HIST1H2BL (Histone H2B type 1-L), Homo sapiens

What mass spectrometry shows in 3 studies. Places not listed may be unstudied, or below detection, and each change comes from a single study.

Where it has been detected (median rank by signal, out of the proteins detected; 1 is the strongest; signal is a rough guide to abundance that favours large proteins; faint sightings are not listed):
- blood serum; no. 290 of 450 (1 study)

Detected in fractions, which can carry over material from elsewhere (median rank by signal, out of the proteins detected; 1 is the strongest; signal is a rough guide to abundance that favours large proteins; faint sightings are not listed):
- HCC4018 cells, culture medium; no. 230 of 1500 (1 study)
- NCI-H2081 cells, culture medium; no. 390 of 1400 (1 study)

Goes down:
- day 59 duct-like organoids vs day 13 pancreatic progenitors, in pancreatic cells differentiated in vitro from human embryonic stem cell line HUES8: 2.4× (n=3)